Su(P) – Microsomal prostaglandin E synthase 2, Drosophila melanogaster [Q9V420]

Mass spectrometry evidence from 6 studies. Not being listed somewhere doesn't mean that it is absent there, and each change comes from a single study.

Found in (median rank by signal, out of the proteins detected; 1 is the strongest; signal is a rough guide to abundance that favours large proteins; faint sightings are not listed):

flight muscle | no. 690 of 2200 (1 study)
head | no. 1400 of 5800 (2 studies, 680 to 2200)
whole body | no. 1400 of 4900 (2 studies, 630 to 2100)

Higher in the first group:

fat body of third instar Drosophila melanogaster larvae; POLγ exonuclease-deficient mtDNA mutator vs tamas wild-type control: 1.8x (n=4)

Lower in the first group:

indirect flight muscles of adult Drosophila melanogaster; salm knockdown vs wild type: 2.2x (n=2)

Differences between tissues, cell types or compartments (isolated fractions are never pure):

Drosophila melanogaster; jump muscle vs flight muscle: 5.6x lower (n=2)